**Multivesicular body subunit 12A (MVB12A) in Gallus gallus**

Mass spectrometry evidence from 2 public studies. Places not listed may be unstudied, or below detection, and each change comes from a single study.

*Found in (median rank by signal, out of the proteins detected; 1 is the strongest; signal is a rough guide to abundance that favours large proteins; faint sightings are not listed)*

- bursa of Fabricius (Gallus gallus with Reticuloendotheliosis virus) | #3500 of 5600 (1 study)

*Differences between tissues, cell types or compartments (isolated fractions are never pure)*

- migrasomes (collagen) vs cell body, in Gallus gallus embryo cells: 1.5× lower (n=3)
- migrasomes (trypsin) vs cell body, in Gallus gallus embryo cells: 1.6× lower (n=2)